**Undepleted blood plasma of mice housed at thermoneutrality (1 to 243 of 487)**

Male C57BL/6J mice were housed alone at 30 °C, their thermoneutral temperature, for three weeks. Plasma was then prepared from EDTA tail-bleed blood. It was digested directly, without removing abundant proteins, and analysed by label-free proteomics.

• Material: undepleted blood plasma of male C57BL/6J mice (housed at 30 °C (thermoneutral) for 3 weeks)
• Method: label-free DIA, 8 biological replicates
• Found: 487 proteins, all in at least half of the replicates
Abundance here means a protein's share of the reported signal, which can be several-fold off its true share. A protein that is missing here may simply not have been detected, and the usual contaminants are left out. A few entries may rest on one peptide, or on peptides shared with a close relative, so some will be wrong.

| Gene or accession | Protein name | Share (%) | Seen in |
| --- | --- | --- | --- |
| Alb | Albumin | 21 | 8/8 |
| Apoa1 | Apolipoprotein A-I | 6.4 | 8/8 |
| Pzp | Pregnancy zone protein | 6.1 | 8/8 |
| Serpina1a/Serpina1b/Serpina1c/… | Alpha-1-antitrypsin 1-1 | 5.8 | 8/8 |
| Apoa2 | Apolipoprotein A-II | 5 | 8/8 |
| Tf | Serotransferrin | 4 | 8/8 |
| Hbb-b1/Hbb-b2/Hbb-y | Hemoglobin subunit beta-1 | 3.9 | 8/8 |
| Hba | Hemoglobin subunit alpha | 3.8 | 8/8 |
| Serpina3k/Serpina3c/Serpina3m/… | Serine protease inhibitor A3K | 3.2 | 8/8 |
| Hpx | Hemopexin | 2.2 | 8/8 |
| Mug1/Mug2 | Murinoglobulin-1 | 1.8 | 8/8 |
| Fga | Fibrinogen alpha chain | 1.7 | 8/8 |
| Ighm | Immunoglobulin heavy constant mu | 1.5 | 8/8 |
| Serpina1e | Alpha-1-antitrypsin 1-5 | 1.5 | 8/8 |
| Serpina1d | Alpha-1-antitrypsin 1-4 | 1.4 | 8/8 |
| Ces1c/Ces1d | Carboxylesterase 1C | 1.2 | 8/8 |
| Apoc1 | Apolipoprotein C-I | 1.1 | 8/8 |
| Fgb | Fibrinogen beta chain | 1.1 | 8/8 |
| C3 | Complement C3 | 1.1 | 8/8 |
| Kng1 | Kininogen-1 | 1 | 8/8 |
| Gc | Vitamin D-binding protein | 0.95 | 8/8 |
| Ahsg | Alpha-2-HS-glycoprotein | 0.87 | 8/8 |
| Ighg1 | Ig gamma-1 chain C region secreted form | 0.83 | 8/8 |
| Apoa4 | Apolipoprotein A-IV | 0.8 | 8/8 |
| Plg | Plasminogen | 0.8 | 8/8 |
| Serpina1b | Alpha-1-antitrypsin 1-2 | 0.67 | 8/8 |
| Apoh | Beta-2-glycoprotein 1 | 0.58 | 8/8 |
| Fgg | Fibrinogen gamma chain | 0.56 | 8/8 |
| Apoe | Apolipoprotein E | 0.55 | 8/8 |
| Gsn | Gelsolin | 0.51 | 8/8 |
| P03987 | Ig gamma-3 chain C region | 0.47 | 8/8 |
| Serpinc1 | Antithrombin-III | 0.45 | 8/8 |
| Ighg2b | Immunoglobulin heavy constant gamma 2B | 0.43 | 8/8 |
| Igkc | Immunoglobulin kappa constant | 0.39 | 8/8 |
| Cp | Ceruloplasmin | 0.38 | 8/8 |
| Serpina3m | Serine protease inhibitor A3M | 0.36 | 8/8 |
| Ttr | Transthyretin | 0.34 | 8/8 |
| Fetub | Fetuin-B | 0.31 | 8/8 |
| C5 | Complement C5 | 0.29 | 8/8 |
| Hrg | Histidine-rich glycoprotein | 0.28 | 8/8 |
| Serpinf2 | Alpha-2-antiplasmin | 0.28 | 8/8 |
| Cfh | Complement factor H | 0.28 | 8/8 |
| Itih2 | Inter-alpha-trypsin inhibitor heavy chain H2 | 0.28 | 8/8 |
| Cfd | Complement factor D | 0.27 | 8/8 |
| Clu | Clusterin | 0.27 | 8/8 |
| Ambp | Protein AMBP | 0.27 | 8/8 |
| Serpina1c | Alpha-1-antitrypsin 1-3 | 0.27 | 8/8 |
| Fn1 | Fibronectin | 0.27 | 8/8 |
| P01864 | Ig gamma-2A chain C region secreted form | 0.26 | 8/8 |
| Apoc3 | Apolipoprotein C-III | 0.24 | 8/8 |
| Vtn | Vitronectin | 0.23 | 8/8 |
| F2 | Prothrombin | 0.23 | 8/8 |
| Orm2/Orm1 | Alpha-1-acid glycoprotein 2 | 0.22 | 8/8 |
| H2-Q10 | H-2 class I histocompatibility antigen, Q10 alpha chain | 0.22 | 8/8 |
| Itih1 | Inter-alpha-trypsin inhibitor heavy chain H1 | 0.21 | 8/8 |
| Itih4 | Inter alpha-trypsin inhibitor, heavy chain 4 | 0.21 | 8/8 |
| Cfb | Complement factor B | 0.21 | 8/8 |
| Cfi | Complement factor I | 0.2 | 8/8 |
| Pon1 | Serum paraoxonase/arylesterase 1 | 0.2 | 8/8 |
| Ighv1-61 | Ig heavy chain V region 3 | 0.2 | 8/8 |
| Inhca | Inhibitor of carbonic anhydrase | 0.2 | 8/8 |
| Afm | Afamin | 0.2 | 8/8 |
| B2m | Beta-2-microglobulin | 0.18 | 8/8 |
| Adipoq | Adiponectin | 0.17 | 8/8 |
| Azgp1 | Zinc-alpha-2-glycoprotein | 0.17 | 8/8 |
| Apod | Apolipoprotein D | 0.16 | 8/8 |
| Klkb1 | Plasma kallikrein | 0.15 | 8/8 |
| P01644 | Ig kappa chain V-V region HP R16.7 | 0.15 | 8/8 |
| P04945 | Ig kappa chain V-VI region NQ2-6.1 | 0.15 | 8/8 |
| P01723 | Ig lambda-1 chain V region | 0.14 | 8/8 |
| Serpina6 | Corticosteroid-binding globulin | 0.14 | 8/8 |
| F10 | Coagulation factor X | 0.13 | 8/8 |
| C4bpa | C4b-binding protein | 0.13 | 8/8 |
| Apoc2 | Apolipoprotein C-II | 0.13 | 8/8 |
| Egfr | Epidermal growth factor receptor | 0.13 | 8/8 |
| Cpn2 | Carboxypeptidase N subunit 2 | 0.13 | 8/8 |
| Serping1 | Plasma protease C1 inhibitor | 0.12 | 8/8 |
| Orm1 | Alpha-1-acid glycoprotein 1 | 0.12 | 8/8 |
| Igkv6-17 | Immunoglobulin kappa chain variable 6-17 | 0.12 | 8/8 |
| Apob | Apolipoprotein B-100 | 0.12 | 8/8 |
| Gpld1 | Phosphatidylinositol-glycan-specific phospholipase D | 0.12 | 8/8 |
| Apoc4 | Apolipoprotein C-IV | 0.12 | 8/8 |
| P01798 | Ig heavy chain V-III region E109 | 0.11 | 8/8 |
| Rbp4 | Retinol-binding protein 4 | 0.11 | 8/8 |
| Apom | Apolipoprotein M | 0.11 | 8/8 |
| Saa4 | Serum amyloid A-4 protein | 0.11 | 8/8 |
| C4b | Complement C4-B | 0.11 | 8/8 |
| Il1rap | Interleukin-1 receptor accessory protein | 0.11 | 8/8 |
| Ltf | Lactotransferrin | 0.11 | 8/8 |
| Gpx3 | Glutathione peroxidase 3 | 0.1 | 8/8 |
| C8g | Complement component C8 gamma chain | 0.1 | 8/8 |
| P01631 | Ig kappa chain V-II region 26-10 | 0.1 | 8/8 |
| Itih3 | Inter-alpha-trypsin inhibitor heavy chain H3 | 0.097 | 8/8 |
| Lum | Lumican | 0.096 | 8/8 |
| P01878 | Ig alpha chain C region | 0.095 | 8/8 |
| Cpn1 | Carboxypeptidase N catalytic chain | 0.093 | 8/8 |
| C8a | Complement component C8 alpha chain | 0.09 | 8/8 |
| F12 | Coagulation factor XII | 0.082 | 8/8 |
| Selenop | Selenoprotein P | 0.081 | 8/8 |
| Rassf8 | Ras association domain-containing protein 8 | 0.08 | 8/8 |
| Pltp | Phospholipid transfer protein | 0.077 | 8/8 |
| C9 | Complement component C9 | 0.077 | 8/8 |
| Gpx5/Gpx3 | Epididymal secretory glutathione peroxidase | 0.077 | 8/8 |
| Psmb2 | Proteasome subunit beta type-2 | 0.076 | 8/8 |
| Cd5l | CD5 antigen-like | 0.076 | 8/8 |
| P01843 | Ig lambda-1 chain C region | 0.075 | 8/8 |
| C8b | Complement component C8 beta chain | 0.072 | 8/8 |
| P01665 | Ig kappa chain V-III region PC 7043 | 0.072 | 8/8 |
| Agt | Angiotensinogen | 0.072 | 8/8 |
| Serpind1 | Heparin cofactor 2 | 0.068 | 8/8 |
| Lifr | Leukemia inhibitory factor receptor | 0.068 | 8/8 |
| Mbl2 | Mannose-binding protein C | 0.068 | 8/8 |
| Ecm1 | Extracellular matrix protein 1 | 0.064 | 8/8 |
| Ighg/Ighg2a | Ig gamma-2A chain C region, A allele | 0.061 | 8/8 |
| Crp | C-reactive protein | 0.06 | 8/8 |
| Jchain | Immunoglobulin J chain | 0.06 | 8/8 |
| P01680 | Ig kappa chain V-IV region S107B | 0.059 | 8/8 |
| Igkv12-41 | Immunoglobulin kappa chain variable 12-41 | 0.057 | 8/8 |
| Masp2 | Mannan-binding lectin serine protease 2 | 0.056 | 8/8 |
| Lcat | Phosphatidylcholine-sterol acyltransferase | 0.055 | 8/8 |
| P01654 | Ig kappa chain V-III region PC 2880/PC 1229 | 0.055 | 8/8 |
| Actb/Acta2/Actg1/… | Actin, cytoplasmic 1 | 0.054 | 8/8 |
| Mbl1 | Mannose-binding protein A | 0.053 | 8/8 |
| Cfp | Properdin | 0.053 | 8/8 |
| Serpina3n | Serine protease inhibitor A3N | 0.052 | 8/8 |
| Iglc2 | Ig lambda-2 chain C region | 0.052 | 8/8 |
| Qsox1 | Sulfhydryl oxidase 1 | 0.051 | 8/8 |
| P01675 | Ig kappa chain V-VI region XRPC 44 | 0.051 | 8/8 |
| Serpina3c | Serine protease inhibitor A3C | 0.046 | 8/8 |
| P06330 | Ig heavy chain V region AC38 205.12 | 0.046 | 8/8 |
| C1qb | Complement C1q subcomponent subunit B | 0.044 | 8/8 |
| Mup3 | Major urinary protein 3 | 0.043 | 8/8 |
| Hbb-b2 | Hemoglobin subunit beta-2 | 0.043 | 8/8 |
| P01629 | Ig kappa chain V-II region 2S1.3 | 0.043 | 8/8 |
| Mup1/Mup2 | Major urinary protein 1 | 0.042 | 8/8 |
| Ca2 | Carbonic anhydrase 2 | 0.042 | 8/8 |
| P01638 | Ig kappa chain V-V region L6 | 0.041 | 8/8 |
| Cpb2 | Carboxypeptidase B2 | 0.04 | 8/8 |
| Pglyrp2 | N-acetylmuramoyl-L-alanine amidase | 0.04 | 8/8 |
| Mup17/Mup1/Mup2 | Major urinary protein 17 | 0.039 | 8/8 |
| Ces1 | Liver carboxylesterase 1 | 0.038 | 7/8 |
| Hp | Haptoglobin | 0.038 | 8/8 |
| F13b | Coagulation factor XIII B chain | 0.037 | 8/8 |
| Serpina7 | Thyroxine-binding globulin | 0.037 | 8/8 |
| C1s1 | Complement C1s-1 subcomponent | 0.036 | 8/8 |
| Gp1ba | Platelet glycoprotein Ib alpha chain | 0.035 | 8/8 |
| Hgfac | Hepatocyte growth factor activator serine protease | 0.035 | 8/8 |
| P01660 | Ig kappa chain V-III region PC 3741/TEPC 111 | 0.034 | 8/8 |
| Kdm5a | Lysine-specific demethylase 5A | 0.034 | 6/8 |
| Fbln1 | Fibulin-1 | 0.034 | 8/8 |
| C1qc | Complement C1q subcomponent subunit C | 0.033 | 8/8 |
| Proz | Vitamin K-dependent protein Z | 0.032 | 8/8 |
| P01662 | Ig kappa chain V-III region ABPC 22/PC 9245 | 0.031 | 8/8 |
| Serpina3g/Serpina3n | Serine protease inhibitor A3G | 0.031 | 8/8 |
| C1ra | Complement C1r-A subcomponent | 0.03 | 8/8 |
| F13a1 | Coagulation factor XIII A chain | 0.026 | 8/8 |
| Ces2e/Ces2c | Pyrethroid hydrolase Ces2e | 0.025 | 8/8 |
| Fcn1 | Ficolin-1 | 0.024 | 8/8 |
| C1qa | Complement C1q subcomponent subunit A | 0.023 | 8/8 |
| Igfals | Insulin-like growth factor-binding protein complex acid labile subunit | 0.023 | 8/8 |
| Thbs1 | Thrombospondin-1 | 0.023 | 8/8 |
| P01801 | Ig heavy chain V-III region J606 | 0.022 | 8/8 |
| Efemp1 | EGF-containing fibulin-like extracellular matrix protein 1 | 0.022 | 8/8 |
| Igkv7-33 | Ig kappa chain V-I region S107A | 0.022 | 8/8 |
| Serpinf1 | Pigment epithelium-derived factor | 0.022 | 8/8 |
| Csf1r | Macrophage colony-stimulating factor 1 receptor | 0.021 | 8/8 |
| Spp2 | Secreted phosphoprotein 24 | 0.021 | 8/8 |
| F5 | Coagulation factor V | 0.02 | 8/8 |
| Igkv5-48 | Immunoglobulin kappa variable 5-48 | 0.02 | 8/8 |
| Masp1 | Mannan-binding lectin serine protease 1 | 0.019 | 8/8 |
| Krtdap | Keratinocyte differentiation-associated protein | 0.019 | 8/8 |
| Pi16 | Peptidase inhibitor 16 | 0.019 | 8/8 |
| P84750 | Ig kappa chain V region Mem5 | 0.019 | 8/8 |
| Fabp4 | Fatty acid-binding protein, adipocyte | 0.018 | 8/8 |
| Tcn2 | Transcobalamin-2 | 0.018 | 8/8 |
| P01806 | Ig heavy chain V region 441 | 0.018 | 8/8 |
| P01636 | Ig kappa chain V-V region MOPC 149 | 0.018 | 8/8 |
| P03976 | Ig kappa chain V-II region 17S29.1 | 0.018 | 8/8 |
| P01729 | Ig lambda-2 chain V region MOPC 315 | 0.018 | 8/8 |
| Ubb/Ubc/Rps27a/… | Polyubiquitin-B | 0.017 | 8/8 |
| Ighv1-62-3/Ighv1-72 | Ig heavy chain V region 1-62-3 | 0.017 | 8/8 |
| Igkv9-120 | Immunoglobulin kappa chain variable 9-120 | 0.017 | 8/8 |
| P01750 | Ig heavy chain V region 102 | 0.017 | 8/8 |
| Prdx2 | Peroxiredoxin-2 | 0.016 | 8/8 |
| Serpina10 | Protein Z-dependent protease inhibitor | 0.016 | 8/8 |
| Ifnar2 | Interferon alpha/beta receptor 2 | 0.016 | 8/8 |
| Pf4 | Platelet factor 4 | 0.016 | 8/8 |
| Cpq | Carboxypeptidase Q | 0.016 | 8/8 |
| P18526 | Ig heavy chain V region 345 | 0.015 | 7/8 |
| Postn | Periostin | 0.015 | 8/8 |
| C2 | Complement C2 | 0.014 | 8/8 |
| Pkm | Pyruvate kinase PKM | 0.014 | 8/8 |
| Clec3b | Tetranectin | 0.013 | 8/8 |
| Pla2g7 | Platelet-activating factor acetylhydrolase | 0.013 | 8/8 |
| Pros1 | Vitamin K-dependent protein S | 0.013 | 8/8 |
| Ctsb | Cathepsin B | 0.013 | 8/8 |
| P01786 | Ig heavy chain V region MOPC 47A | 0.013 | 8/8 |
| Amy1/Amy2a5 | Alpha-amylase 1 | 0.013 | 8/8 |
| Btd | Biotinidase | 0.012 | 8/8 |
| Apcs | Serum amyloid P-component | 0.011 | 8/8 |
| Habp2 | Factor VII-activating protease | 0.011 | 8/8 |
| P04940 | Ig kappa chain V-VI region NQ2-17.4.1 | 0.011 | 8/8 |
| Ace | Angiotensin-converting enzyme | 0.01 | 8/8 |
| Ckm | Creatine kinase M-type | 0.01 | 8/8 |
| P18525 | Ig heavy chain V region 5-84 | 0.01 | 8/8 |
| Igfbp3 | Insulin-like growth factor-binding protein 3 | 0.01 | 8/8 |
| Proc | Vitamin K-dependent protein C | 0.0099 | 8/8 |
| P01746 | Ig heavy chain V region 93G7 | 0.0098 | 8/8 |
| Lyz2 | Lysozyme C-2 | 0.0097 | 8/8 |
| Ca1 | Carbonic anhydrase 1 | 0.0096 | 8/8 |
| Psap | Prosaposin | 0.0095 | 8/8 |
| Tfpi | Tissue factor pathway inhibitor | 0.0095 | 8/8 |
| Thbs4 | Thrombospondin-4 | 0.0094 | 8/8 |
| Mb | Myoglobin | 0.0088 | 8/8 |
| Man1a1 | Mannosyl-oligosaccharide 1,2-alpha-mannosidase IA | 0.0087 | 8/8 |
| Isg15 | Ubiquitin-like protein ISG15 | 0.0086 | 8/8 |
| P01630 | Ig kappa chain V-II region 7S34.1 | 0.0086 | 8/8 |
| Tfrc | Transferrin receptor protein 1 | 0.0086 | 8/8 |
| Ctse | Cathepsin E | 0.0085 | 8/8 |
| Reg3b | Regenerating islet-derived protein 3-beta | 0.0084 | 8/8 |
| Pvalb | Parvalbumin alpha | 0.0082 | 8/8 |
| Ighv3-6 | Ig heavy chain V region 3-6 | 0.0082 | 8/8 |
| Acta2/Actg2 | Actin, aortic smooth muscle | 0.0081 | 8/8 |
| Mup2 | Major urinary protein 2 | 0.0076 | 8/8 |
| P03977 | Ig kappa chain V-III region 50S10.1 | 0.0076 | 7/8 |
| F9 | Coagulation factor IX | 0.0076 | 8/8 |
| Iglc3 | Ig lambda-3 chain C region | 0.0075 | 5/8 |
| Cst3 | Cystatin-C | 0.0073 | 8/8 |
| Fabp3 | Fatty acid-binding protein, heart | 0.0072 | 8/8 |
| Lbp | Lipopolysaccharide-binding protein | 0.0071 | 8/8 |
| Lamp2 | Lysosome-associated membrane glycoprotein 2 | 0.0071 | 8/8 |
| Cela1 | Chymotrypsin-like elastase family member 1 | 0.0071 | 8/8 |
| Retnlg | Resistin-like gamma | 0.0071 | 8/8 |
| Mdh1 | Malate dehydrogenase, cytoplasmic | 0.007 | 8/8 |
| Blvrb | Flavin reductase (NADPH) | 0.007 | 8/8 |
| Mst1 | Hepatocyte growth factor-like protein | 0.0068 | 8/8 |
| P06329 | Ig heavy chain V region AC38 15.3 | 0.0067 | 7/8 |
| Gp5 | Platelet glycoprotein V | 0.0067 | 8/8 |
| Sod3 | Extracellular superoxide dismutase [Cu-Zn] | 0.0066 | 8/8 |
| H2-D1 | H-2 class I histocompatibility antigen, D-B alpha chain | 0.0065 | 8/8 |
| Ca3 | Carbonic anhydrase 3 | 0.0065 | 8/8 |
| P01756 | Ig heavy chain V region MOPC 104E | 0.0065 | 8/8 |
| Vcam1 | Vascular cell adhesion protein 1 | 0.0065 | 8/8 |

Albumin leads the list, followed by apolipoproteins, alpha-1-antitrypsin isoforms, transferrin and pregnancy zone protein, an abundant protease inhibitor in mouse plasma. Hemoglobin chains rank high, which points to red cells or hemolysis from tail-bleed collection.